## ME1 (Malic enzyme) in Equus caballus

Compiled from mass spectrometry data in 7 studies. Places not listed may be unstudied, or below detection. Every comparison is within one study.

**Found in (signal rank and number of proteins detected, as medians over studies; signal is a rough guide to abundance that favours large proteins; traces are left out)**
  articular cartilage  #340 of 3000 (1 study)
  yolk sac fluid  #240 of 660 (1 study)
  myofibroblasts  #560 of 3200 (1 study)
  left atrium  #650 of 3100 (3 studies, 550 to 1400)
  left ventricle  #800 of 3600 (2 studies, 380 to 1200)
  right atrium  #1000 of 3900 (2 studies, 620 to 1500)
  right ventricle  #1200 of 4600 (1 study)

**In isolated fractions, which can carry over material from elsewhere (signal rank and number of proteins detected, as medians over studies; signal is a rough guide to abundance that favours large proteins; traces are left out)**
  blood plasma, depleted of abundant proteins  #250 of 930 (1 study)